## Gmpr2 – GMP reductase, Rattus norvegicus

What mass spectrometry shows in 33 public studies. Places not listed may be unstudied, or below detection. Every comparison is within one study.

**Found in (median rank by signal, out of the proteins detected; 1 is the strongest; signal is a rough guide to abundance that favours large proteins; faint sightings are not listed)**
- ependymal cells: #640 of 1100 (1 study)
- PC12 cells: #1300 of 3900 (1 study)
- medial prefrontal cortex: #1800 of 4500 (1 study)
- nucleus accumbens: #2100 of 5900 (2 studies, 1700 to 2600)
- spinal cord: #2300 of 6700 (2 studies, 880 to 3800)
- neurointermediate lobe of pituitary: #2500 of 7400 (2 studies, 2200 to 2800)
- primitive heart tube: #2600 of 7100 (1 study)
- hippocampus: #2700 of 6800 (4 studies, 2100 to 4400)
- heart primordium: #2900 of 7200 (1 study)
- cardiomyocytes: #2500 of 5500 (1 study)
- oligodendrocyte precursor cells: #2000 of 3400 (1 study)
- thymus: #2200 of 3800 (1 study)
- liver: #2200 of 3700 (3 studies, 1900 to 2300)
- trigeminal ganglion: #2500 of 4800 (1 study)
- left atrium: #3000 of 5600 (1 study)
- glomerulus: #3100 of 6200 (1 study)
- medial amygdala: #2800 of 4500 (1 study)
- right atrium: #3200 of 5700 (1 study)
- frontal cortex: #3300 of 5800 (2 studies, 3100 to 3500)
- lung: #3800 of 7600 (2 studies, 2700 to 4900)
- bone marrow mesenchymal stromal cells: #4000 of 7300 (1 study)
- NR8383 cells: #3600 of 6000 (1 study)
- kidney tubules: #3600 of 5900 (1 study)
- cultured neuronal cells: #3900 of 6300 (1 study)
- INS-1E cells: #5200 of 10000 (1 study)

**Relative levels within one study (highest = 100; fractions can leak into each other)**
- left atrium 100, right atrium 77, right ventricle 33, left ventricle 11
- fractions of INS-1E cells: cytoplasm 100, whole 39, membranes 7

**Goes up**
- 3 days of differentiation vs undifferentiated myoblasts — membrane-enriched fraction of rat L6 myoblast cell line differentiated into myotubes — 1.7x (n=3)
- 7-day myotubes vs undifferentiated myoblasts — membrane-enriched fraction of rat L6 myoblast cell line differentiated into myotubes — 1.7x (n=3)

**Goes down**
- Tbx18 transduction vs GFP transduction — neonatal rat ventricular myocytes in culture — 1.4x (n=5)

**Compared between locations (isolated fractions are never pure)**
- cytoplasm vs total lysate — Rattus norvegicus INS-1E cells — 1.8x higher (n=3)
- membrane fraction vs total lysate — Rattus norvegicus INS-1E cells — 6.2x lower (n=3)
- left atrium vs left ventricle — heart tissue of rats — 6.9x higher (n=3)